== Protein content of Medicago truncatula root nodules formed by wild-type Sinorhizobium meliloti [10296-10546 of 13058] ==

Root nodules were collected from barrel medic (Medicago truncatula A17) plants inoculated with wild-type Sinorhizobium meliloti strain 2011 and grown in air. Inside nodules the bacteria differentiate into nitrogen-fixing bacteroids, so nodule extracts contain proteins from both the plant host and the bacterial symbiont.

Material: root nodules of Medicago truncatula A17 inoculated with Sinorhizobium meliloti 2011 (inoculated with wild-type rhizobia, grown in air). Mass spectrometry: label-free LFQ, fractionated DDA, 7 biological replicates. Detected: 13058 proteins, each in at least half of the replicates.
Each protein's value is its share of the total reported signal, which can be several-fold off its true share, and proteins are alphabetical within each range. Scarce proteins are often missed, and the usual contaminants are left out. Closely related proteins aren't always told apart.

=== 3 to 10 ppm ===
11405540 (GDP-fucose O-fucosyltransferase-like protein); 11406307 (Cytochrome P450 family 71 protein); 11406476 (RNA-binding (RRM/RBD/RNP motif) family protein); 11406724 (COX assembly mitochondrial protein); 11407444 (Putative anthocyanidin 3-O-glucoside 2-O-glucosyltransferase); 11407519 (PPR containing plant-like protein); 11408499 (Putative nepenthesin); 11408596 (Kinase interacting (KIP1-like) family protein); 11409535 (Beta-galactosidase); 11409919 (Glycoside hydrolase family 3 protein); 11410178 (DNA-binding protein, putative); 11411140 (Putative soyasapogenol B glucuronide galactosyltransferase); 11411390 (Adipose-regulatory protein (Seipin), putative); 11411455 (Vacuolar fusion protein MON1 homolog); 11411672 (Uncharacterized protein); 11413215 (DNA methyltransferase, putative); 11413609 (Kinetochore NDC80-like protein); 11414031 (Ankyrin domain protein); 11414076 (Pentatricopeptide (PPR) repeat protein); 11414115 (Core-2/I-branching enzyme); 11414391 (Late embryogenesis abundant protein).
11414675 (Alpha-L-fucosidase-like protein); 11414779 (GLE1-like protein); 11415473 (Protein phosphatase 2C family protein); 11415540 (Protein DETOXIFICATION); 11415556 (Uncharacterized protein); 11415754 (Salt stress response/antifungal domain protein); 11415803 (Coronatine-insensitive protein); 11415904 (NB-ARC domain disease resistance protein); 11416299 (Putative transcription factor WRKY family); 11416820 (Putative RNA helicase transcription factor C3H family); 11417361 (RNA-binding (RRM/RBD/RNP motif) family protein); 11417972 (RALF); 11418546 (Periplasmic polyamine-binding protein, putative); 11419655 (E3 ubiquitin-protein ligase orthrus-like protein); 11419800 (CAP, cysteine-rich secretory protein, antigen 5); 11420873 (Sas10/Utp3/C1D family protein); 11420884 (Putative transcription factor WD40-like family); 11421011 (Pectinesterase); 11425070 (Putative EEIG1/EHBP1 domain-containing protein); 11425831 (MAP kinase); 11426366 (Putative methylsterol monooxygenase).
11426376 (Core-2/I-branching enzyme); 11427200 (Asp/Glu racemase); 11429987 (Putative Rab3 GTPase-activating protein catalytic subunit); 11430689 (Peptide chain release factor 1); 11431491 (Transmembrane protein, putative); 11431516 (HVA22-like protein); 11432039 (Serine-rich protein); 11432320 (HXXXD-type acyl-transferase family protein); 11433547 (DUF1674 family protein); 11434230 (GDP-fucose protein O-fucosyltransferase); 11435614 (Multi-copper oxidase-like protein); 11435763 (NAC transcription factor-like protein); 11435928 (Man1-Src1p-carboxy-terminal domain protein); 11437357 (Elongation factor P, putative); 11438224 (Chromatin structure-remodeling complex protein BSH); 11438689 (Mediator of RNA polymerase II transcription subunit 4); 11438770 (Esterase/lipase/thioesterase family protein); 11442016 (Carnitine/acylcarnitine carrier-like protein); 11443098 (Plant acid phosphatase); 11444460 (Orcinol O-methyltransferase); 11445471 (CCCH-type zinc finger protein, putative).
11446471 (Transmembrane protein, putative); 25482156 (Uncharacterized protein); 25482161 (Uncharacterized protein); 25482162 (PPR containing plant protein); 25482611 (Xyloglucan endotransglucosylase/hydrolase); 25482701 (ATP-dependent helicase family protein); 25483077 (Core-2/I-branching enzyme); 25483244 (Lipoyl synthase, chloroplastic); 25484242 (ABC transporter family I protein, SmABCI protein); 25484627 (Linker histone H1 and h5 family protein); 25485139 (Dyggve-melchior-clausen syndrome protein); 25485220 (Class IV aminotransferase); 25485533 (Biotin/lipoate A/B protein ligase family protein); 25485682 (Aspartic protease in GUARD CELL-like protein); 25486147 (Putative senescence regulator S40); 25486435 (Glycosyltransferase); 25488832 (Putative xylogalacturonan beta-1,3-xylosyltransferase); 25488867 (Cyclin-dependent kinase C-2); 25489344 (Pattern formation protein GNOM protein); 25489760 (Putative LIM-domain binding protein/SEUSS); 25490434 (Uncharacterized protein).
25491228 (Galactose oxidase/kelch repeat protein); 25491241 (Metal tolerance-like protein); 25491785 (Dimethylallyl, adenosine tRNA methylthiotransferase); 25492099 (Transferring glycosyl group transferase); 25492165 (Condensin complex subunit 2); 25492402 (Heavy metal transport/detoxification superfamily protein); 25492799 (1-phosphatidylinositol phosphodiesterase-like protein); 25492915 (Dirigent protein); 25493297 (Putative mitochondrial carrier domain-containing protein); 25493357 (Reticuline oxidase-like protein); 25493485 (Putative transcription factor WRKY family); 25493677 (Nucleotide-binding protein); 25493828 (Fucosyltransferase); 25495839 (K+ channel tetramerization domain protein); 25496253 (Sesquiterpene synthase); 25497434 (Mannose-6-phosphate isomerase); 25498670 (DNA-directed RNA polymerase I, II); 25498766 (Putative transcription factor MYB family); 25499093 (Enoyl-(Acyl carrier) reductase); 25499895 (Polyol/monosaccharide transporter 1); 25500392 (Putative PWWP domain-containing protein).
25500918 (GDSL-like lipase/acylhydrolase); 25501239 (Putative polar-amino-acid-transporting ATPase); 25501434 (Chaperone DnaJ-domain protein); 25501609 (Putative transcription factor STY-LRP1 family); 25501693 (MRPL25 domain-containing protein); 25501770 (Amidase C869.01-like protein, putative); A0A072TMD7 (RNA-binding (RRM/RBD/RNP motif) family protein); A0A072U0W8 (Putative serine incorporator/TMS membrane protein); A0A072U3L1 (Transmembrane and coiled-coil protein); A0A072U5J2 (Transcription factor jumonji (JmjC) domain protein); A0A072U6E9 (DegP protease); A0A072UCI8 (Spc97/Spc98 family of spindle pole body (SBP) component); A0A072UCJ0 (Glycosyl hydrolase family 43 protein); A0A072UFA2 (Homeobox transcription factor); A0A072UQG6 (Plant/K14A3-4 protein); A0A072UV04 (Zinc finger, C3HC4 type (RING finger) protein); A0A072V0H6 (Methylesterase); A0A072V0Q2 (Methyl-CpG-binding domain protein); A0A072V0Q7 (Glutathione S-transferase, amino-terminal domain protein); A0A072V291 (HhH-GPD base excision DNA repair family protein); A0A072V4Q6 (Receptor Serine/Threonine kinase).
A0A072V5Z7 (Kinesin-like protein); A0A072V659 (Membrin); A0A072VD21 (Myb-like DNA-binding domain protein); A0A072VD86 (DUF581 family protein); A0A072VEJ2 (Putative transcription factor Trihelix family); A0A072VH61 (Receptor-like Serine/Threonine-kinase ALE2); A0A072VLQ0 (E3 ubiquitin-protein ligase XBAT35, putative); A0A072VM15 (3-oxoacyl-(Acyl carrier) synthase II); A0A072VMS2 (Serine/threonine-protein phosphatase); A0A072VMV8 (Lysine ketoglutarate reductase trans-splicing-like protein); A0A072W0J9 (Kinase interacting (KIP1-like) family protein); A2Q2Z4 (Mitochondrial fission 1 protein); A2Q3Y9 (50S ribosomal protein L18); acrF (Putative acriflavin resistance protein) from Sinorhizobium meliloti; B7FI24 (Circadian clock coupling factor ZGT); bkdAb (putative 2-oxoisovalerate dehydrogenase beta subunit) from Sinorhizobium meliloti; CDC16 (Anaphase promoting complex protein); cyaG1 (Putative adenylate/guanylate cyclase) from Sinorhizobium meliloti; cysQ (3(2),5-bisphosphate nucleotidase) from Sinorhizobium meliloti; dapA2 (Putative dihydrodipicolinate synthase) from Sinorhizobium meliloti; dgkA (Diacylglycerol kinase) from Sinorhizobium meliloti.
dnaA (Chromosomal replication initiator) from Sinorhizobium meliloti; fdsG (Putative NAD-dependent formate dehydrogenase gamma subunit) from Sinorhizobium meliloti; G7I897 (Folate/biopterin transporter); G7IG95 (Inactive purple acid phosphatase-like protein); G7ILY5 (1-O-acylglucose:anthocyanin acyltransferase); G7IP95 (Putative RNA recognition motif domain, nucleotide-binding alpha-beta plait domain-containing protein); G7IPD4 (Lipid transfer protein); G7IPR8 (Protein silencing defective protein); G7ISS5 (Protein-serine/threonine kinase); G7IYY1 (Receptor-like serine/threonine-protein kinase); G7J2G5 (Armadillo/beta-catenin-like repeat protein); G7J2K7 (Uncharacterized protein); G7J3N7 (MAP kinase kinase kinase-like protein); G7J3P3 (PHD-zinc-finger-like domain protein); G7J3Z4 (Isoamylase-type starch debranching enzyme); G7J443 (Glutamyl-tRNA reductase); G7J780 (Transmembrane protein, putative); G7J7U7 (Calcium-binding EF-hand protein); G7JAW3 (Endonuclease or glycosyl hydrolase); G7JCB7 (Putative ubiquitinyl hydrolase 1); G7JFL7 (Uncharacterized protein).
G7JSV4 (Putative chromatin regulator PHD family); G7K2B8 (Chloride channel protein); G7K2D1 (Putative spermidine synthase); G7K4D4 (Serine/Threonine-kinase WNK11-like protein); G7K4Y5 (Putative transcription factor WD40-like family); G7KAL0 (Long-chain fatty acyl CoA ligase); G7KGU9 (Protein phosphatase 2C-like protein); G7KRP6 (Haloacid dehalogenase-like hydrolase family protein); G7KRZ1 (Putative transcription factor bHLH family); G7KSM3 (Glycerol-3-phosphate dehydrogenase); G7L2W7 (c-Myc-binding-like protein); G7L589 (F-box-like protein); G7L5L0 (Plant/T7H20-70 protein); G7L7G7 (2OG-Fe(II) oxygenase family oxidoreductase); G7L8P0 (MLO-like protein); G7L8V7 (Kinetochore Nuf2-like protein); hemA (putative 5-aminolevulinic acid synthase (delta-aminolevulinate synthase) (delta-ALA synthetase)) from Sinorhizobium meliloti; ID:35916979 (ABC transporter,periplasmic solute-binding protein) from Sinorhizobium meliloti; ID:35918677 (Cation transport ATPase) from Sinorhizobium meliloti; ID:35919055 (Transcriptional regulator,CAP/Crp family) from Sinorhizobium meliloti; ID:35934954 (Putative sensor histidine kinase) from Sinorhizobium meliloti.
ID:35935150 (putative kinase domain of dihydroxyacetone kinase) from Sinorhizobium meliloti; ID:35935487 (Putative regulatory protein) from Sinorhizobium meliloti; ID:35935855 (hypothetical protein) from Sinorhizobium meliloti; ID:35936217 (Putative transcriptional regulator) from Sinorhizobium meliloti; ID:35936360 (Putative pectate lysase) from Sinorhizobium meliloti; ID:35936651 (Putative two-component response regulator) from Sinorhizobium meliloti; ID:35937676 (Putative endoribonuclease) from Sinorhizobium meliloti; ID:35938292 (ABC transporter,periplasmic solute-binding protein) from Sinorhizobium meliloti; ID:35938340 (putative translation initiation factor subunit) from Sinorhizobium meliloti; ID:35965332 (Putative hydantoinase/oxoprolinase family protein) from Sinorhizobium meliloti; ID:35965926 (hypothetical protein) from Sinorhizobium meliloti; ID:35966284 (Hypothetical protein) from Sinorhizobium meliloti; ID:35966288 (hypothetical protein) from Sinorhizobium meliloti; ID:35966411 (Putative ferredoxin protein) from Sinorhizobium meliloti; ID:35966464 (hypothetical protein) from Sinorhizobium meliloti; ID:35966934 (Putative methylmalonyl-CoA epimerase) from Sinorhizobium meliloti; ID:35967005 (Putative transcription regulator) from Sinorhizobium meliloti; ID:35967360 (putative transmembrane protein) from Sinorhizobium meliloti; ID:35967625 (Transcription regulator GntR family) from Sinorhizobium meliloti; ID:35967709 (putative muconate cycloisomerase) from Sinorhizobium meliloti; ID:35967833 (hypothetical protein) from Sinorhizobium meliloti.
ID:35967984 (Hypothetical protein) from Sinorhizobium meliloti; ID:35968033 (hypothetical protein) from Sinorhizobium meliloti; ID:35968233 (Putative hydroxyacyl-CoA dehydrogenase) from Sinorhizobium meliloti; ID:35968245 (putative ABC transporter) from Sinorhizobium meliloti; ID:35968916 (hypothetical protein) from Sinorhizobium meliloti; ID:35969097 (Amino acid deaminase) from Sinorhizobium meliloti; ID:35973410 (Enoyl-CoA hydratase) from Sinorhizobium meliloti; map2 (Putative methionine aminopeptidase) from Sinorhizobium meliloti; merA1 (Putative mercuric reductase) from Sinorhizobium meliloti; MTR_1g084180 (Phospholipase/carboxylesterase family protein); MTR_1g086430 (NPR1/NH1-interacting protein); MTR_1g088610 (Glycoside hydrolase family 1 protein); MTR_3g093440 (Heat shock protein 70 (HSP70)-interacting protein, putative); MTR_3g110375 (Poly(A) polymerase-like protein); MTR_4g032680 (Peptidylprolyl isomerase); MTR_4g051350 (50S ribosomal protein L33); MTR_4g052800 (Mitochondrial inner membrane protease ATP23); MTR_4g055920 (DNA-binding and zinc-finger protein); MTR_4g070380 (AdoMet-dependent rRNA methyltransferase Spb1); MTR_4g128240 (Rubisco methyltransferase family protein); MTR_5g017070 (DNA polymerase).
MTR_5g018070 (NBS-LRR disease resistance protein); MTR_5g059390 (Formate-tetrahydrofolate ligase); MTR_5g094340 (Calcium-dependent lipid-binding (CaLB domain) family protein); MTR_7g099210 (Putative transcription factor WD40-like family); MTR_7g100790 (IQ calmodulin-binding motif protein); MTR_8g021233 (Nucleoside diphosphate kinase-like protein); MTR_8g052120 (Receptor-like serine/threonine-protein kinase); MTR_8g106530 (Transmembrane protein, putative); mutL (putative DNA mismatch repair protein) from Sinorhizobium meliloti; mutT (Putative mutator protein 7,8-dihydro-8-oxoguanine-triphosphatase) from Sinorhizobium meliloti; pdxK (Putative pyridoxal kinase) from Sinorhizobium meliloti; pi3k (Phosphatidylinositol 3-kinase); Q2HRF3 (Elongation defective 1 protein/ELD1 protein); Q2HT79 (Glycosyltransferase); RDN1 (Hydroxyproline O-arabinosyltransferase RDN1); rpl20 (50S ribosomal protein L20); thuA (ThuA trehalose catabolism protein) from Sinorhizobium meliloti; ttuD1 (Putative hydroxypyruvate reductase) from Sinorhizobium meliloti; ugpC (Glycerol-3-phosphate-transporting ATPase) from Sinorhizobium meliloti; xdhA2 (Xanthine dehydrogenase) from Sinorhizobium meliloti.